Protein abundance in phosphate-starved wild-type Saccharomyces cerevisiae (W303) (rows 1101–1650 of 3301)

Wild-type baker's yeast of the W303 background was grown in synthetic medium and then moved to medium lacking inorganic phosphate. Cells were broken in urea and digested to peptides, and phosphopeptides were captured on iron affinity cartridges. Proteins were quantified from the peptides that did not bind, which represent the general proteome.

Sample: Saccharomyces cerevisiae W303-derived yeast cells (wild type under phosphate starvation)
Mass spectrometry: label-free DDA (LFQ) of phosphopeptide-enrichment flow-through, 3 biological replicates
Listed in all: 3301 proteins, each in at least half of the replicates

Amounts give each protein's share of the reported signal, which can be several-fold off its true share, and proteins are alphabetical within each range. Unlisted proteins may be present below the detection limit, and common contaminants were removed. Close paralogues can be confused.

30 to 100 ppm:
AAP1 [P37898]
ABF1 [P14164]
ABP140 [Q08641]
ACL4 [Q03771]
ADI1 [Q03677]
ADP1 [P25371]
AGX1 [P43567]
AIM6 [Q07716]
AIM7 [Q12156]
ALD2 [P47771]
ALG11 [P53954]
ALG9 [P53868]
ALY2 [P47029]
AMD1 [P15274]
APL4 [Q12028]
ARD1 [P07347]
ARG7 [Q04728]
ARO10 [Q06408]
ARP5 [P53946]
ARP7 [Q12406]
ARX1 [Q03862]
ASF1 [P32447]
ASP1 [P38986]
ATG1 [P53104]
ATG27 [P46989]
ATG3 [P40344]
ATG34 [Q12292]
ATP11 [P32453]
ATP20 [Q12233]
BCH1 [Q05029]
BCP1 [Q06338]
BEM2 [P39960]
BNA4 [P38169]
BNA6 [P43619]
BNI1 [P41832]
BOL2 [P53082]
BRE5 [P53741]
BRO1 [P48582]
BRX1 [Q08235]
BSP1 [Q06604]
BZZ1 [P38822]
CAB2 [P40506]
CAC2 [Q04199]
CAF16 [P43569]
CAR1 [P00812]
CBC2 [Q08920]
CCC1 [P47818]
CDC1 [P40986]
CDC25 [P04821]
CDC28 [P00546]
CDC39 [P25655]
CDC42 [P19073]
CDC53 [Q12018]
CHO1 [P08456]
CHS5 [Q12114]
CIR2 [Q08822]
CIT2 [P08679]
CKA1 [P15790]
CMK1 [P27466]
CMK2 [P22517]
CMP2 [P14747]
COX15 [P40086]
CPT1 [P17898]
CSE1 [P33307]
CSR1 [Q06705]
CTP1 [P38152]
CTR9 [P89105]
CTS1 [P29029]
CUE1 [P38428]
CUS1 [Q02554]
CYC3 [P06182]
CYC8 [P14922]
DAP2 [P18962]
DDI1 [P40087]
DDP1 [Q99321]
DFG5 [Q05031]
DIS3 [Q08162]
DNM1 [P54861]
DOA1 [P36037]
DOG2/DOG1 [P38773]
DPH5 [P32469]
DPH6 [Q12429]
DRE2 [P36152]
DSE4 [P53753]
DST1 [P07273]
DUG2 [P38149]
DUR1,2 [P32528]
DUT1 [P33317]
DYN2 [Q02647]
EAP1 [P36041]
ECM15 [P35195]
ECM29 [P38737]
ECM38 [Q05902]
EGO2 [Q3E830]
ELO2 [P25358]
EMC10 [Q12025]
EMC2 [P47133]
EMC5 [P40540]
EMG1 [Q06287]
ENT2 [Q05785]
EPS1 [P40557]
ERB1 [Q04660]
ERG1 [P32476]
ERG24 [P32462]
ERG3 [P32353]
ERG8 [P24521]
ERR1/ERR2/ERR3 [P0CX10]
ERV1 [P27882]
ERV25 [P54837]
ERV46 [P39727]
ETT1 [Q08421]
EUG1 [P32474]
FAP7 [Q12055]
FAR8 [Q05040]
FIS1 [P40515]
FLC2 [P39719]
FMP10 [P40098]
FMP40 [Q08968]
FMP46 [P36141]
FMS1 [P50264]
FOL2 [P51601]
FPR4 [Q06205]
FRA1 [Q07825]
GAP1 [P19145]
GAS3 [Q03655]
GBP2 [P25555]
GCD1 [P09032]
GCD2 [P12754]
GCD6 [P32501]
GCD7 [P32502]
GCN2 [P15442]
GCN20 [P43535]
GCS1 [P35197]
GDA1 [P32621]
GEA2 [P39993]
GGC1 [P38988]
GIM3 [P53900]
GIM4 [P40005]
GIT1 [P25346]
GLO3 [P38682]
GON7 [P46984]
GPI17 [Q04080]
GPT2 [P36148]
GRH1 [Q04410]
GRX6 [Q12438]
GSH1 [P32477]
GSH2 [Q08220]
GSY1 [P23337]
HAM1 [P47119]
HBS1 [P32769]
HEK2 [P38199]
HEM12 [P32347]
HEM13 [P11353]
HEM3 [P28789]
HIS5 [P07172]
HMT1 [P38074]
HOS3 [Q02959]
HPA3 [P39979]
HRB1 [P38922]
HRK1 [Q08732]
HSL1 [P34244]
HTL1 [Q9URQ5]
HUL5 [P53119]
HXT3 [P32466]
IGO1 [P53897]
IGO2 [Q9P305]
IKI3 [Q06706]
INM1 [P38710]
INP53 [Q12271]
IRC22 [P40006]
IRC5 [P43610]
ISD11 [Q6Q560]
ISN1 [Q99312]
ISW1 [P38144]
ITR1 [P30605]
IVY1 [Q04934]
KAP104 [P38217]
KCS1 [Q12494]
KEL1 [P38853]
KRE33 [P53914]
KRE9 [P39005]
KRR1 [P25586]
KTR1 [P27810]
KTR4 [P38131]
LAG1 [P38703]
LAM4 [P38800]
LAM6 [Q08001]
LCB2 [P40970]
LCP5 [P40079]
LDH1 [P38139]
LEO1 [P38439]
LEU9 [Q12166]
LHP1 [P33399]
LHS1 [P36016]
LIP1 [Q03579]
LRE1 [P25579]
LSB1 [P53281]
LSB3 [P43603]
LSB5 [P25369]
LSG1 [P53145]
LSM1 [P47017]
LSM12 [P38828]
LSM2 [P38203]
LSM3 [P57743]
LSM7 [P53905]
LSO2 [Q3E772]
LTP1 [P40347]
LYS4 [P49367]
MAP2 [P38174]
MCP2 [Q06567]
MDE1 [P47095]
MDG1 [P53885]
MDH2 [P22133]
MDM35 [O60200]
MEF1 [P25039]
MET10 [P39692]
MET14 [Q02196]
MET3 [P08536]
MET5 [P47169]
MEU1 [Q07938]
MEX67 [Q99257]
MGM101 [P32787]
MHO1 [P47085]
MHP1 [P43638]
MIA40 [P36046]
MIC10 [Q96VH5]
MIC19 [P43594]
MIC27 [P50945]
MIS1 [P09440]
MIX14 [Q04341]
MNN1 [P39106]
MNN11 [P46985]
MNN2 [P38069]
MNN5 [P46982]
MNN9 [P39107]
MON2 [P48563]
MPD2 [Q99316]
MPP10 [P47083]
MRI1 [Q06489]
MRP1 [P10662]
MRPL17 [P36528]
MRPL19 [P53875]
MRPL22 [P53881]
MRPL23 [Q12487]
MRPL35 [Q06678]
MRPS8 [Q03799]
MSC3 [Q05812]
MSE1 [P48525]
MTR10 [Q99189]
MTR4 [P47047]
MVP1 [P40959]
MYO2 [P19524]
NAB2 [P32505]
NAB3 [P38996]
NAM7 [P30771]
NAS6 [P50086]
NAT1 [P12945]
NAT5 [Q08689]
NCB2 [Q92317]
NCL1 [P38205]
NIP7 [Q08962]
NIT3 [P49954]
NMD3 [P38861]
NOC2 [P39744]
NOG1 [Q02892]
NOG2 [P53742]
NOP10 [Q6Q547]
NOP12 [Q08208]
NOP7 [P53261]
NOT3 [P06102]
NOT5 [Q12514]
NPC2 [Q12408]
NPL6 [P32832]
NPR1 [P22211]
NUC1 [P08466]
NUG1 [P40010]
NUP157 [P40064]
NUP2 [P32499]
NUP57 [P48837]
NVJ2 [Q06833]
ODC2 [Q99297]
OKP1 [P53298]
OPI10 [Q08202]
OSH2 [Q12451]
OSM1 [P21375]
OST2 [P46964]
OST3 [P48439]
OXP1 [P28273]
PAC10 [P48363]
PAM17 [P36147]
PAN1 [P32521]
PAN5 [P38787]
PAN6 [P40459]
PAR32 [Q12515]
PAT1 [P25644]
PBS2 [P08018]
PBY1 [P38254]
PCC1 [Q3E833]
PDE2 [P06776]
PDR1 [P12383]
PDR5 [P33302]
PEP12 [P32854]
PEP3 [P27801]
PET123 [P17558]
PEX12 [Q04370]
PGA2 [P53903]
PGA3 [Q12746]
PGC1 [Q08959]
PHM7 [Q12252]
PHO3 [P24031]
PHO85 [P17157]
PHO91 [P27514]
PIC2 [P40035]
PLB1 [P39105]
PLP2 [Q12017]
PMR1 [P13586]
PMT4 [P46971]
PMU1 [P36069]
PNP1 [Q05788]
POM152 [P39685]
POM33 [Q12164]
PPN1 [Q04119]
PPX1 [P38698]
PRM15 [Q03262]
PRO1 [P32264]
PRS2 [P38620]
PRS3 [P38689]
PRS4 [P38063]
PSE1 [P32337]
PSG1 [P36081]
PSP1 [P50896]
PSP2 [P50109]
PST1 [Q12355]
PTC3 [P34221]
PTC7 [P38797]
PTH2 [P34222]
PTK2 [P47116]
PTM1 [P32857]
PUF6 [Q04373]
PWP1 [P21304]
PYK2 [P52489]
RAS1 [P01119]
RBD2 [Q12270]
RBG2 [P53295]
RCF2 [P53721]
RCK2 [P38623]
RCL1 [Q08096]
RDL2 [Q08742]
REB1 [P21538]
RER1 [P25560]
REX2 [P54964]
RFC1 [P38630]
RFC3 [P38629]
RFC5 [P38251]
RGI1 [P40043]
RHO5 [P53879]
RIM11 [P38615]
RIX1 [P38883]
RKI1 [Q12189]
RML2 [P32611]
RNT1 [Q02555]
ROT2 [P38138]
RPA12 [P32529]
RPA43 [P46669]
RPB11 [P38902]
RPB2 [P08518]
RPB4 [P20433]
RPB7 [P34087]
RPB8 [P20436]
RPB9 [P27999]
RPC19 [P28000]
RPC37 [P36121]
RPF2 [P36160]
RPL22B [P56628]
RPL42B/RPL42A [P0CX28]
RPO21 [P04050]
RPO31 [P04051]
RQC2 [Q12532]
RRB1 [Q04225]
RRP1 [P35178]
RRP12 [Q12754]
RRP4 [P38792]
RSC1 [P53236]
RSM24 [Q03976]
RSM26 [P47141]
RSM7 [P47150]
RTG2 [P32608]
RTS1 [P38903]
SCD6 [P45978]
SCH9 [P11792]
SDH4 [P37298]
SDH5 [Q08230]
SDH8 [P38345]
SEC1 [P30619]
SEC16 [P48415]
SEC18 [P18759]
SEC65 [P29478]
SEC66 [P33754]
SEC7 [P11075]
SEH1 [P53011]
SEY1 [Q99287]
SFB3 [P38810]
SFH1 [Q06168]
SGN1 [P40561]
SHE10 [P53075]
SHE2 [P36068]
SIM1 [P40472]
SIT4 [P20604]
SKI6 [P46948]
SKN1 [P33336]
SLA1 [P32790]
SLC1 [P33333]
SLM1 [P40485]
SLT2 [Q00772]
SLY1 [P22213]
SMD3 [P43321]
SMI1 [P32566]
SNX4 [P47057]
SOL2 [P37262]
SPC2 [Q04969]
SPC3 [Q12133]
SPE2 [P21182]
SPT4 [P32914]
SPT5 [P27692]
SPT6 [P23615]
SQT1 [P35184]
SRB8 [P25648]
SRM1 [P21827]
SRO9 [P25567]
SRP14 [P38985]
SRP21 [P32342]
SRP54 [P20424]
SRP72 [P38688]
SRY1 [P36007]
SSL1 [Q04673]
SSP120 [P39931]
STO1 [P34160]
STT3 [P39007]
SWA2 [Q06677]
SWR1 [Q05471]
SXM1 [Q04175]
TAF14 [P35189]
TAF7 [Q05021]
TDA1 [Q03533]
TDA10 [P42938]
TED1 [P40533]
TGL1 [P34163]
THI20 [Q08224]
TIM13 [P53299]
TIM23 [P32897]
TIP20 [P33891]
TMA108 [P40462]
TMA64 [Q04600]
TMT1 [P32643]
TOM5 [P80967]
TPO3 [Q06451]
TRA1 [P38811]
TRM1 [P15565]
TRM112 [P53738]
TRM82 [Q03774]
TRP4 [P07285]
TRR2 [P38816]
TRS33 [Q99394]
TSC13 [Q99190]
TSR1 [Q07381]
TSR3 [Q12094]
TUM1 [Q08686]
TYR1 [P20049]
UBC5 [P15732]
UBC8 [P28263]
UBC9 [P50623]
UBP1 [P25037]
UBP15 [P50101]
UBP3 [Q01477]
UBX5 [Q06682]
UFD1 [P53044]
UFD2 [P54860]
UIP4 [Q08926]
URA4 [P20051]
URB2 [P47108]
URE2 [P23202]
UTP14 [Q04500]
UTP18 [P40362]
UTP7 [P40055]
UTR4 [P32626]
VAC7 [P53950]
VCX1 [Q99385]
VHS3 [Q08438]
VID27 [P40157]
VPS29 [P38759]
VPS60 [Q03390]
VTI1 [Q04338]
WHI2 [P12611]
YAF9 [P53930]
YAK1 [P14680]
YBL029C-A [Q3E756]
YBL036C [P38197]
YBR287W [P38355]
YBT1 [P32386]
YCF1 [P39109]
YCK1 [P23291]
YCK2 [P23292]
YCK3 [P39962]
YCL012C [Q8J0M4]
YCR051W [P25631]
YDL218W [Q07629]
YDR248C [Q03786]
YDR262W [Q12331]
YDR391C [Q04170]
YER034W [P40022]
YER079W [P40052]
YER134C [P40081]
YET3 [Q07451]
YFR006W [P43590]
YGK1 [P53144]
YGL082W [P53155]
YGR026W [P53217]
YGR201C [P42936]
YGR210C [P42942]
YGR250C [P53316]
YHR033W [P38690]
YHR138C [P38841]
YIF1 [P53845]
YIL108W [P40483]
YIM1 [P28625]
YKL033W-A [Q86ZR7]
YKL091C [P33324]
YKL100C [P34248]
YLH47 [Q06493]
YLR225C [Q05948]
YME1 [P32795]
YML6 [P51998]
YMR178W [Q03219]
YNL108C [P53929]
YNL115C [P53925]
YNL194C [P40169]
YNL195C [P40168]
YOL098C [Q12496]
YOR131C [Q12486]
YOR289W [Q12012]
YPI1 [P43587]
YPK1 [P12688]
YPR063C [Q12160]
YRA2 [P36036]
YRB2 [P40517]
YSC84 [P32793]
YUH1 [P35127]
ZPS1 [Q12512]
ZRT1 [P32804]
ZTA1 [P38230]